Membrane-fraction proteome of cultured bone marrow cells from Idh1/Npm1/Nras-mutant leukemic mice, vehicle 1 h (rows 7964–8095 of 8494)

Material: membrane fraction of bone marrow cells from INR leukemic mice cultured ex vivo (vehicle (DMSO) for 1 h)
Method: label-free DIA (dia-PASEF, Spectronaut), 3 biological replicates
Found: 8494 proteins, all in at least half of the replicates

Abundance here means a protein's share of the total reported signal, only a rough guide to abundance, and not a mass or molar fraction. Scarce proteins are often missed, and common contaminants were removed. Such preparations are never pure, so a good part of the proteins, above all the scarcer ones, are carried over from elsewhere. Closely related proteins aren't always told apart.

{"Gene name": "Smim7", "Accession": "Q5RKS2", "Protein name": "Small integral membrane protein 7", "Amount (ppm)": 1.8, "Seen in": "3/3", "Known location": "membrane"}
{"Gene name": "Accs", "Accession": "A2AIG8", "Protein name": "1-aminocyclopropane-1-carboxylate synthase-like protein 1", "Amount (ppm)": 1.8, "Seen in": "3/3", "Known location": ""}
{"Gene name": "Thbd", "Accession": "P15306", "Protein name": "Thrombomodulin", "Amount (ppm)": 1.8, "Seen in": "3/3", "Known location": "membrane"}
{"Gene name": "Atg2a", "Accession": "Q6P4T0", "Protein name": "Autophagy-related protein 2 homolog A", "Amount (ppm)": 1.8, "Seen in": "3/3", "Known location": "preautophagosomal structure membrane and lipid droplet"}
{"Gene name": "E2f3", "Accession": "O35261", "Protein name": "Transcription factor E2F3", "Amount (ppm)": 1.8, "Seen in": "3/3", "Known location": "nucleus"}
{"Gene name": "Ssh2", "Accession": "Q5SW75", "Protein name": "Protein phosphatase Slingshot homolog 2", "Amount (ppm)": 1.8, "Seen in": "3/3", "Known location": "cytoplasm and cytoskeleton"}
{"Gene name": "Tbc1d25", "Accession": "A1A5B6", "Protein name": "TBC1 domain family member 25", "Amount (ppm)": 1.8, "Seen in": "3/3", "Known location": "cytoplasm and cytoplasmic vesicle"}
{"Gene name": "Gins2", "Accession": "Q9D600", "Protein name": "DNA replication complex GINS protein PSF2", "Amount (ppm)": 1.8, "Seen in": "3/3", "Known location": "nucleus and chromosome"}
{"Gene name": "Znf703", "Accession": "P0CL69", "Protein name": "Zinc finger protein 703", "Amount (ppm)": 1.8, "Seen in": "3/3", "Known location": "nucleus and cytoplasm"}
{"Gene name": "Cntln", "Accession": "A2AM05", "Protein name": "Centlein", "Amount (ppm)": 1.8, "Seen in": "3/3", "Known location": "cytoplasm and cytoskeleton"}
{"Gene name": "Gtf2h3", "Accession": "Q8VD76", "Protein name": "General transcription factor IIH subunit 3", "Amount (ppm)": 1.8, "Seen in": "3/3", "Known location": "nucleus"}
{"Gene name": "Slc4a10", "Accession": "Q5DTL9", "Protein name": "Sodium-driven chloride bicarbonate exchanger", "Amount (ppm)": 1.8, "Seen in": "3/3", "Known location": "basolateral cell membrane and apical cell membrane"}
{"Gene name": "Polm", "Accession": "Q9JIW4", "Protein name": "DNA-directed DNA/RNA polymerase mu", "Amount (ppm)": 1.8, "Seen in": "3/3", "Known location": "nucleus"}
{"Gene name": "Rflnb", "Accession": "Q5SVD0", "Protein name": "Refilin-B", "Amount (ppm)": 1.8, "Seen in": "3/3", "Known location": "cytoplasm and cytoskeleton"}
{"Gene name": "Brwd3", "Accession": "A2AHJ4", "Protein name": "Bromodomain and WD repeat-containing protein 3", "Amount (ppm)": 1.8, "Seen in": "3/3", "Known location": ""}
{"Gene name": "Agrn", "Accession": "A2ASQ1", "Protein name": "Agrin", "Amount (ppm)": 1.8, "Seen in": "3/3", "Known location": "synapse and cell membrane"}
{"Gene name": "Slc45a4", "Accession": "Q0P5V9", "Protein name": "Solute carrier family 45 member 4", "Amount (ppm)": 1.8, "Seen in": "3/3", "Known location": "membrane"}
{"Gene name": "Zc3h6", "Accession": "Q8BYK8", "Protein name": "Zinc finger CCCH domain-containing protein 6", "Amount (ppm)": 1.8, "Seen in": "3/3", "Known location": ""}
{"Gene name": "Lgalsl", "Accession": "Q8VED9", "Protein name": "Galectin-related protein", "Amount (ppm)": 1.8, "Seen in": "3/3", "Known location": ""}
{"Gene name": "Tmco6", "Accession": "Q8BQX5", "Protein name": "Transmembrane and coiled-coil domain-containing protein 6", "Amount (ppm)": 1.8, "Seen in": "3/3", "Known location": "membrane"}
{"Gene name": "Q8BGC1", "Accession": "Q8BGC1", "Protein name": "UPF0489 protein C5orf22 homolog", "Amount (ppm)": 1.8, "Seen in": "3/3", "Known location": ""}
{"Gene name": "Slc25a23", "Accession": "Q6GQS1", "Protein name": "Mitochondrial adenyl nucleotide antiporter SLC25A23", "Amount (ppm)": 1.8, "Seen in": "3/3", "Known location": "mitochondrion"}
{"Gene name": "Cxxc5", "Accession": "Q91WA4", "Protein name": "CXXC-type zinc finger protein 5", "Amount (ppm)": 1.8, "Seen in": "3/3", "Known location": "nucleus and cytoplasm"}
{"Gene name": "St6gal1", "Accession": "Q64685", "Protein name": "Beta-galactoside alpha-2,6-sialyltransferase 1", "Amount (ppm)": 1.8, "Seen in": "3/3", "Known location": "Golgi and secreted"}
{"Gene name": "Snapc1", "Accession": "Q8K0S9", "Protein name": "snRNA-activating protein complex subunit 1", "Amount (ppm)": 1.8, "Seen in": "3/3", "Known location": "nucleus"}
{"Gene name": "Cpeb4", "Accession": "Q7TN98", "Protein name": "Cytoplasmic polyadenylation element-binding protein 4", "Amount (ppm)": 1.8, "Seen in": "3/3", "Known location": "cytoplasm and cell projection"}
{"Gene name": "Crip2", "Accession": "Q9DCT8", "Protein name": "Cysteine-rich protein 2", "Amount (ppm)": 1.8, "Seen in": "3/3", "Known location": ""}
{"Gene name": "Fancl", "Accession": "Q9CR14", "Protein name": "E3 ubiquitin-protein ligase FANCL", "Amount (ppm)": 1.8, "Seen in": "3/3", "Known location": "cytoplasm and nucleus"}
{"Gene name": "Klra8", "Accession": "Q60682", "Protein name": "Killer cell lectin-like receptor 8", "Amount (ppm)": 1.8, "Seen in": "3/3", "Known location": "cell membrane"}
{"Gene name": "Rragb", "Accession": "Q6NTA4", "Protein name": "Ras-related GTP-binding protein B", "Amount (ppm)": 1.8, "Seen in": "3/3", "Known location": "cytoplasm and lysosome"}
{"Gene name": "Chka", "Accession": "O54804", "Protein name": "Choline kinase alpha", "Amount (ppm)": 1.8, "Seen in": "3/3", "Known location": "cytoplasm and cytosol"}
{"Gene name": "Cysltr1", "Accession": "Q99JA4", "Protein name": "Cysteinyl leukotriene receptor 1", "Amount (ppm)": 1.8, "Seen in": "3/3", "Known location": "cell membrane"}
{"Gene name": "Rras2", "Accession": "P62071", "Protein name": "Ras-related protein R-Ras2", "Amount (ppm)": 1.8, "Seen in": "3/3", "Known location": "cell membrane and Golgi"}
{"Gene name": "Unkl", "Accession": "Q5FWH2", "Protein name": "Putative E3 ubiquitin-protein ligase UNKL", "Amount (ppm)": 1.8, "Seen in": "3/3", "Known location": "cytoplasm and nucleus"}
{"Gene name": "Fv1", "Accession": "P70213", "Protein name": "Friend virus susceptibility protein 1", "Amount (ppm)": 1.8, "Seen in": "3/3", "Known location": ""}
{"Gene name": "Bahcc1", "Accession": "Q3UHR0", "Protein name": "BAH and coiled-coil domain-containing protein 1", "Amount (ppm)": 1.8, "Seen in": "3/3", "Known location": ""}
{"Gene name": "Dgkh", "Accession": "D3YXJ0", "Protein name": "Diacylglycerol kinase eta", "Amount (ppm)": 1.8, "Seen in": "3/3", "Known location": "cytoplasm and cell membrane"}
{"Gene name": "Anapc16", "Accession": "Q9CPV2", "Protein name": "Anaphase-promoting complex subunit 16", "Amount (ppm)": 1.8, "Seen in": "3/3", "Known location": "cytoplasm and nucleus"}
{"Gene name": "Pomp", "Accession": "Q9CQT5", "Protein name": "Proteasome maturation protein", "Amount (ppm)": 1.8, "Seen in": "3/3", "Known location": "cytoplasm and cytosol"}
{"Gene name": "Ranbp6", "Accession": "Q8BIV3", "Protein name": "Ran-binding protein 6", "Amount (ppm)": 1.8, "Seen in": "3/3", "Known location": "cytoplasm and nucleus"}
{"Gene name": "Eif1b", "Accession": "Q9CXU9", "Protein name": "Eukaryotic translation initiation factor 1b", "Amount (ppm)": 1.8, "Seen in": "3/3", "Known location": ""}
{"Gene name": "Fam120b", "Accession": "Q6RI63", "Protein name": "Constitutive coactivator of peroxisome proliferator-activated receptor gamma", "Amount (ppm)": 1.8, "Seen in": "3/3", "Known location": "nucleus"}
{"Gene name": "Sh3bp5l", "Accession": "Q99LH9", "Protein name": "SH3 domain-binding protein 5-like", "Amount (ppm)": 1.7, "Seen in": "3/3", "Known location": ""}
{"Gene name": "Hbp1", "Accession": "Q8R316", "Protein name": "HMG box-containing protein 1", "Amount (ppm)": 1.7, "Seen in": "3/3", "Known location": "nucleus"}
{"Gene name": "Faap100", "Accession": "A2ACJ2", "Protein name": "Fanconi anemia core complex-associated protein 100", "Amount (ppm)": 1.7, "Seen in": "3/3", "Known location": "nucleus"}
{"Gene name": "Bub1", "Accession": "O08901", "Protein name": "Mitotic checkpoint serine/threonine-protein kinase BUB1", "Amount (ppm)": 1.7, "Seen in": "3/3", "Known location": "nucleus and chromosome"}
{"Gene name": "Ckap2l", "Accession": "Q7TS74", "Protein name": "Cytoskeleton-associated protein 2-like", "Amount (ppm)": 1.7, "Seen in": "3/3", "Known location": "cytoplasm and cytoskeleton"}
{"Gene name": "Tns1", "Accession": "E9Q0S6", "Protein name": "Tensin-1", "Amount (ppm)": 1.7, "Seen in": "3/3", "Known location": "cell surface and cell junction"}
{"Gene name": "Anapc11", "Accession": "Q9CPX9", "Protein name": "Anaphase-promoting complex subunit 11", "Amount (ppm)": 1.7, "Seen in": "3/3", "Known location": "cytoplasm and nucleus"}
{"Gene name": "Cep57", "Accession": "Q8CEE0", "Protein name": "Centrosomal protein of 57 kDa", "Amount (ppm)": 1.7, "Seen in": "3/3", "Known location": "nucleus and cytoplasm"}
{"Gene name": "Esco1", "Accession": "Q69Z69", "Protein name": "N-acetyltransferase ESCO1", "Amount (ppm)": 1.7, "Seen in": "3/3", "Known location": "nucleus and chromosome"}
{"Gene name": "Creb3", "Accession": "Q61817", "Protein name": "Cyclic AMP-responsive element-binding protein 3", "Amount (ppm)": 1.7, "Seen in": "3/3", "Known location": "endoplasmic reticulum and Golgi"}
{"Gene name": "Col12a1", "Accession": "Q60847", "Protein name": "Collagen alpha-1(XII) chain", "Amount (ppm)": 1.7, "Seen in": "3/3", "Known location": "secreted and extracellular space"}
{"Gene name": "Eng", "Accession": "Q63961", "Protein name": "Endoglin", "Amount (ppm)": 1.7, "Seen in": "3/3", "Known location": "cell membrane"}
{"Gene name": "Gimap5", "Accession": "Q8BWF2", "Protein name": "GTPase IMAP family member 5", "Amount (ppm)": 1.7, "Seen in": "3/3", "Known location": "lysosome and endosome"}
{"Gene name": "Map2k5", "Accession": "Q9WVS7", "Protein name": "Dual specificity mitogen-activated protein kinase kinase 5", "Amount (ppm)": 1.7, "Seen in": "3/3", "Known location": "cytoplasm"}
{"Gene name": "Cntn1", "Accession": "P12960", "Protein name": "Contactin-1", "Amount (ppm)": 1.7, "Seen in": "3/3", "Known location": "cell membrane"}
{"Gene name": "Atp2b2", "Accession": "Q9R0K7", "Protein name": "Plasma membrane calcium-transporting ATPase 2", "Amount (ppm)": 1.7, "Seen in": "3/3", "Known location": "cell membrane and apical cell membrane"}
{"Gene name": "Nprl2", "Accession": "Q9WUE4", "Protein name": "GATOR1 complex protein NPRL2", "Amount (ppm)": 1.7, "Seen in": "3/3", "Known location": "lysosome"}
{"Gene name": "Tmem220", "Accession": "Q8BP07", "Protein name": "Transmembrane protein 220", "Amount (ppm)": 1.7, "Seen in": "3/3", "Known location": "membrane"}
{"Gene name": "Taf1a", "Accession": "P97357", "Protein name": "TATA box-binding protein-associated factor RNA polymerase I subunit A", "Amount (ppm)": 1.7, "Seen in": "3/3", "Known location": "nucleus and nucleolus"}
{"Gene name": "Cenpc", "Accession": "P49452", "Protein name": "Centromere protein C", "Amount (ppm)": 1.7, "Seen in": "3/3", "Known location": "nucleus and chromosome"}
{"Gene name": "Phf20", "Accession": "Q8BLG0", "Protein name": "PHD finger protein 20", "Amount (ppm)": 1.7, "Seen in": "3/3", "Known location": "nucleus"}
{"Gene name": "Paat", "Accession": "Q9D2Q3", "Protein name": "ATPase PAAT", "Amount (ppm)": 1.7, "Seen in": "3/3", "Known location": "cytoplasm and mitochondrion"}
{"Gene name": "Mob3b", "Accession": "Q8VE04", "Protein name": "MOB kinase activator 3B", "Amount (ppm)": 1.7, "Seen in": "3/3", "Known location": ""}
{"Gene name": "Polr2f", "Accession": "P61219", "Protein name": "DNA-directed RNA polymerases I, II, and III subunit RPABC2", "Amount (ppm)": 1.7, "Seen in": "3/3", "Known location": "nucleus and nucleolus"}
{"Gene name": "Tnfrsf22", "Accession": "Q9ER62", "Protein name": "Tumor necrosis factor receptor superfamily member 22", "Amount (ppm)": 1.7, "Seen in": "3/3", "Known location": "cell membrane and secreted"}
{"Gene name": "Asnsd1", "Accession": "Q8BFS9", "Protein name": "Asparagine synthetase domain-containing protein 1", "Amount (ppm)": 1.7, "Seen in": "3/3", "Known location": ""}
{"Gene name": "Aldh1l1", "Accession": "Q8R0Y6", "Protein name": "Cytosolic 10-formyltetrahydrofolate dehydrogenase", "Amount (ppm)": 1.7, "Seen in": "3/3", "Known location": "cytoplasm and cytosol"}
{"Gene name": "Atg4c", "Accession": "Q811C2", "Protein name": "Cysteine protease ATG4C", "Amount (ppm)": 1.7, "Seen in": "3/3", "Known location": "cytoplasm"}
{"Gene name": "Stimate", "Accession": "Q3UF25", "Protein name": "Store-operated calcium entry regulator STIMATE", "Amount (ppm)": 1.7, "Seen in": "3/3", "Known location": "endoplasmic reticulum"}
{"Gene name": "Cep128", "Accession": "Q8BI22", "Protein name": "Centrosomal protein of 128 kDa", "Amount (ppm)": 1.7, "Seen in": "3/3", "Known location": "cytoplasm and cytoskeleton"}
{"Gene name": "Vgll4", "Accession": "Q80V24", "Protein name": "Transcription cofactor vestigial-like protein 4", "Amount (ppm)": 1.7, "Seen in": "2/3", "Known location": "nucleus"}
{"Gene name": "Ercc5", "Accession": "P35689", "Protein name": "DNA excision repair protein ERCC-5", "Amount (ppm)": 1.7, "Seen in": "3/3", "Known location": "nucleus and chromosome"}
{"Gene name": "Cox6b2", "Accession": "Q80ZN9", "Protein name": "Cytochrome c oxidase subunit 6B2", "Amount (ppm)": 1.7, "Seen in": "3/3", "Known location": "mitochondrion"}
{"Gene name": "Cdip1", "Accession": "Q9DB75", "Protein name": "Cell death-inducing p53-target protein 1", "Amount (ppm)": 1.7, "Seen in": "3/3", "Known location": "late endosome membrane and lysosome"}
{"Gene name": "Comp", "Accession": "Q9R0G6", "Protein name": "Cartilage oligomeric matrix protein", "Amount (ppm)": 1.7, "Seen in": "3/3", "Known location": "secreted and extracellular space"}
{"Gene name": "Il18bp", "Accession": "Q9Z0M9", "Protein name": "Interleukin-18-binding protein", "Amount (ppm)": 1.7, "Seen in": "3/3", "Known location": "secreted"}
{"Gene name": "Hsh2d", "Accession": "Q6VYH9", "Protein name": "Hematopoietic SH2 domain-containing protein", "Amount (ppm)": 1.7, "Seen in": "3/3", "Known location": "cytoplasm and mitochondrion"}
{"Gene name": "E2f2", "Accession": "P56931", "Protein name": "Transcription factor E2F2", "Amount (ppm)": 1.7, "Seen in": "3/3", "Known location": "nucleus"}
{"Gene name": "Ttl", "Accession": "P38585", "Protein name": "Tubulin--tyrosine ligase", "Amount (ppm)": 1.7, "Seen in": "3/3", "Known location": ""}
{"Gene name": "Kmt5b", "Accession": "Q3U8K7", "Protein name": "Histone-lysine N-methyltransferase KMT5B", "Amount (ppm)": 1.7, "Seen in": "3/3", "Known location": "nucleus and chromosome"}
{"Gene name": "Rmi1", "Accession": "Q9D4G9", "Protein name": "RecQ-mediated genome instability protein 1", "Amount (ppm)": 1.6, "Seen in": "3/3", "Known location": "nucleus"}
{"Gene name": "Fam117b", "Accession": "Q3U3E2", "Protein name": "Protein FAM117B", "Amount (ppm)": 1.6, "Seen in": "3/3", "Known location": ""}
{"Gene name": "Dalrd3", "Accession": "Q6PJN8", "Protein name": "DALR anticodon-binding domain-containing protein 3", "Amount (ppm)": 1.6, "Seen in": "3/3", "Known location": ""}
{"Gene name": "Braf", "Accession": "P28028", "Protein name": "Serine/threonine-protein kinase B-raf", "Amount (ppm)": 1.6, "Seen in": "3/3", "Known location": "nucleus and cytoplasm"}
{"Gene name": "Camkmt", "Accession": "Q3U2J5", "Protein name": "Calmodulin-lysine N-methyltransferase", "Amount (ppm)": 1.6, "Seen in": "3/3", "Known location": "cytoplasm and nucleus"}
{"Gene name": "Nostrin", "Accession": "Q6WKZ7", "Protein name": "Nostrin", "Amount (ppm)": 1.6, "Seen in": "3/3", "Known location": "cell membrane and cytoplasmic vesicle"}
{"Gene name": "Tmem127", "Accession": "Q8BGP5", "Protein name": "Transmembrane protein 127", "Amount (ppm)": 1.6, "Seen in": "3/3", "Known location": "cell membrane and cytoplasm"}
{"Gene name": "R3hcc1l", "Accession": "Q8BJM3", "Protein name": "Coiled-coil domain-containing protein R3HCC1L", "Amount (ppm)": 1.6, "Seen in": "3/3", "Known location": ""}
{"Gene name": "Sufu", "Accession": "Q9Z0P7", "Protein name": "Suppressor of fused homolog", "Amount (ppm)": 1.6, "Seen in": "3/3", "Known location": "cytoplasm and nucleus"}
{"Gene name": "Tnfsf14", "Accession": "Q9QYH9", "Protein name": "Tumor necrosis factor ligand superfamily member 14", "Amount (ppm)": 1.6, "Seen in": "3/3", "Known location": "cell membrane and secreted"}
{"Gene name": "Nfatc3", "Accession": "P97305", "Protein name": "Nuclear factor of activated T-cells, cytoplasmic 3", "Amount (ppm)": 1.6, "Seen in": "3/3", "Known location": "cytoplasm and nucleus"}
{"Gene name": "Fbh1", "Accession": "Q8K2I9", "Protein name": "F-box DNA helicase 1", "Amount (ppm)": 1.6, "Seen in": "3/3", "Known location": "nucleus and chromosome"}
{"Gene name": "Cry2", "Accession": "Q9R194", "Protein name": "Cryptochrome-2", "Amount (ppm)": 1.6, "Seen in": "3/3", "Known location": "cytoplasm and nucleus"}
{"Gene name": "Nxt2", "Accession": "Q3UNA4", "Protein name": "NTF2-related export protein 2", "Amount (ppm)": 1.6, "Seen in": "3/3", "Known location": "nucleus and cytoplasm"}
{"Gene name": "Mier3", "Accession": "Q3UHF3", "Protein name": "Mesoderm induction early response protein 3", "Amount (ppm)": 1.6, "Seen in": "3/3", "Known location": "nucleus"}
{"Gene name": "Tmem106c", "Accession": "Q80VP8", "Protein name": "Transmembrane protein 106C", "Amount (ppm)": 1.6, "Seen in": "3/3", "Known location": "endoplasmic reticulum and membrane"}
{"Gene name": "Ggt7", "Accession": "Q99JP7", "Protein name": "Glutathione hydrolase 7", "Amount (ppm)": 1.6, "Seen in": "3/3", "Known location": "membrane"}
{"Gene name": "Plekhm3", "Accession": "Q8BM47", "Protein name": "Pleckstrin homology domain-containing family M member 3", "Amount (ppm)": 1.6, "Seen in": "3/3", "Known location": "cytoplasm and Golgi"}
{"Gene name": "Rab11fip2", "Accession": "G3XA57", "Protein name": "Rab11 family-interacting protein 2", "Amount (ppm)": 1.6, "Seen in": "3/3", "Known location": "cell membrane and recycling endosome membrane"}
{"Gene name": "Ankrd39", "Accession": "Q9D2X0", "Protein name": "Ankyrin repeat domain-containing protein 39", "Amount (ppm)": 1.6, "Seen in": "3/3", "Known location": ""}
{"Gene name": "Slc40a1", "Accession": "Q9JHI9", "Protein name": "Ferroportin", "Amount (ppm)": 1.6, "Seen in": "3/3", "Known location": "cell membrane and basolateral cell membrane"}
{"Gene name": "Pnkd", "Accession": "Q69ZP3", "Protein name": "Probable thioesterase PNKD", "Amount (ppm)": 1.6, "Seen in": "3/3", "Known location": "cell membrane and mitochondrion"}
{"Gene name": "Cenpq", "Accession": "Q9CPQ5", "Protein name": "Centromere protein Q", "Amount (ppm)": 1.6, "Seen in": "3/3", "Known location": "nucleus and chromosome"}
{"Gene name": "Tbrg1", "Accession": "Q3UB74", "Protein name": "Transforming growth factor beta regulator 1", "Amount (ppm)": 1.6, "Seen in": "3/3", "Known location": "nucleus"}
{"Gene name": "Mllt10", "Accession": "O54826", "Protein name": "Protein AF-10", "Amount (ppm)": 1.6, "Seen in": "3/3", "Known location": "nucleus"}
{"Gene name": "Poll", "Accession": "Q9QXE2", "Protein name": "DNA polymerase lambda", "Amount (ppm)": 1.6, "Seen in": "3/3", "Known location": "nucleus"}
{"Gene name": "Slamf6", "Accession": "Q9ET39", "Protein name": "SLAM family member 6", "Amount (ppm)": 1.6, "Seen in": "3/3", "Known location": "cell membrane"}
{"Gene name": "Ercc8", "Accession": "Q8CFD5", "Protein name": "DNA excision repair protein ERCC-8", "Amount (ppm)": 1.6, "Seen in": "3/3", "Known location": "nucleus and chromosome"}
{"Gene name": "Rab28", "Accession": "Q99KL7", "Protein name": "Ras-related protein Rab-28", "Amount (ppm)": 1.6, "Seen in": "3/3", "Known location": "cell membrane and cytoplasm"}
{"Gene name": "Pcmtd1", "Accession": "P59913", "Protein name": "Protein-L-isoaspartate O-methyltransferase domain-containing protein 1", "Amount (ppm)": 1.6, "Seen in": "3/3", "Known location": "cytoplasm and membrane"}
{"Gene name": "Atg10", "Accession": "Q8R1P4", "Protein name": "Ubiquitin-like-conjugating enzyme ATG10", "Amount (ppm)": 1.6, "Seen in": "3/3", "Known location": "cytoplasm"}
{"Gene name": "Maff", "Accession": "O54791", "Protein name": "Transcription factor MafF", "Amount (ppm)": 1.6, "Seen in": "3/3", "Known location": "nucleus"}
{"Gene name": "Agtpbp1", "Accession": "Q641K1", "Protein name": "Cytosolic carboxypeptidase 1", "Amount (ppm)": 1.6, "Seen in": "3/3", "Known location": "cytoplasm and cytosol"}
{"Gene name": "Usp6nl", "Accession": "Q80XC3", "Protein name": "USP6 N-terminal-like protein", "Amount (ppm)": 1.6, "Seen in": "3/3", "Known location": "Golgi and cytoplasmic vesicle"}
{"Gene name": "Mitd1", "Accession": "Q8VDV8", "Protein name": "MIT domain-containing protein 1", "Amount (ppm)": 1.6, "Seen in": "3/3", "Known location": "late endosome membrane and midbody"}
{"Gene name": "Yod1", "Accession": "Q8CB27", "Protein name": "Ubiquitin thioesterase OTU1", "Amount (ppm)": 1.6, "Seen in": "3/3", "Known location": "cytoplasm"}
{"Gene name": "Hemk1", "Accession": "Q921L7", "Protein name": "MTRF1L release factor glutamine methyltransferase", "Amount (ppm)": 1.6, "Seen in": "3/3", "Known location": "mitochondrion"}
{"Gene name": "S100a14", "Accession": "Q9D2Q8", "Protein name": "Protein S100-A14", "Amount (ppm)": 1.6, "Seen in": "3/3", "Known location": "cytoplasm"}
{"Gene name": "Dhx40", "Accession": "Q6PE54", "Protein name": "Probable ATP-dependent RNA helicase DHX40", "Amount (ppm)": 1.6, "Seen in": "3/3", "Known location": ""}
{"Gene name": "Dvl1", "Accession": "P51141", "Protein name": "Segment polarity protein dishevelled homolog DVL-1", "Amount (ppm)": 1.6, "Seen in": "3/3", "Known location": "cell membrane and cytoplasm"}
{"Gene name": "Limk2", "Accession": "O54785", "Protein name": "LIM domain kinase 2", "Amount (ppm)": 1.5, "Seen in": "3/3", "Known location": "cytoplasm and cytoskeleton"}
{"Gene name": "Msantd2", "Accession": "Q6NZR2", "Protein name": "Myb/SANT-like DNA-binding domain-containing protein 2", "Amount (ppm)": 1.5, "Seen in": "3/3", "Known location": ""}
{"Gene name": "Znf652", "Accession": "Q5DU09", "Protein name": "Zinc finger protein 652", "Amount (ppm)": 1.5, "Seen in": "3/3", "Known location": "nucleus"}
{"Gene name": "Rbbp8", "Accession": "Q80YR6", "Protein name": "DNA endonuclease RBBP8", "Amount (ppm)": 1.5, "Seen in": "3/3", "Known location": "nucleus and chromosome"}
{"Gene name": "Pla2g6", "Accession": "P97819", "Protein name": "85/88 kDa calcium-independent phospholipase A2", "Amount (ppm)": 1.5, "Seen in": "3/3", "Known location": "cytoplasm and cell membrane"}
{"Gene name": "Mt1", "Accession": "P02802", "Protein name": "Metallothionein-1", "Amount (ppm)": 1.5, "Seen in": "3/3", "Known location": ""}
{"Gene name": "Gnai1", "Accession": "B2RSH2", "Protein name": "Guanine nucleotide-binding protein G(i) subunit alpha-1", "Amount (ppm)": 1.5, "Seen in": "3/3", "Known location": "nucleus and cytoplasm"}
{"Gene name": "Tstd2", "Accession": "Q3U269", "Protein name": "Thiosulfate sulfurtransferase/rhodanese-like domain-containing protein 2", "Amount (ppm)": 1.5, "Seen in": "3/3", "Known location": ""}
{"Gene name": "Slc6a1", "Accession": "P31648", "Protein name": "Sodium- and chloride-dependent GABA transporter 1", "Amount (ppm)": 1.5, "Seen in": "3/3", "Known location": "cell membrane and presynapse"}
{"Gene name": "TCAIM", "Accession": "Q66JZ4", "Protein name": "T-cell activation inhibitor, mitochondrial", "Amount (ppm)": 1.5, "Seen in": "3/3", "Known location": "mitochondrion"}